== APZ42_025536 – TEP1 protein in Daphnia magna ==

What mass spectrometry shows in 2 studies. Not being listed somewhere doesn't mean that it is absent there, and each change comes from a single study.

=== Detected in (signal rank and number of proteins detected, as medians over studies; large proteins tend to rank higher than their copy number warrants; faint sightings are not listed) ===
  whole body | #660 of 4400 (1 study)
  whole organism | #540 of 2300 (1 study)
  gut | #1700 of 5000 (1 study)